== Sus scrofa XP_020955035.1, spectrin beta chain, erythrocytic ==

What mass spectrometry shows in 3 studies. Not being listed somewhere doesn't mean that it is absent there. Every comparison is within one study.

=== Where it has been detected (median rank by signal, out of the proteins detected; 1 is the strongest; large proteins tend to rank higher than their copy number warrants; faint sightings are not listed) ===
  skeletal muscle (thigh) | rank 240 of 1700 (1 study)
  skeletal muscle (upper arm) | rank 260 of 1600 (1 study)
  skeletal muscle | rank 430 of 1800 (2 studies, 290 to 570)
  heart | rank 430 of 1300 (2 studies, 400 to 460)
  maxillary alveolar bone | rank 260 of 430 (1 study)
  triceps brachii muscle | rank 520 of 950 (1 study)
  biceps femoris muscle | rank 560 of 910 (1 study)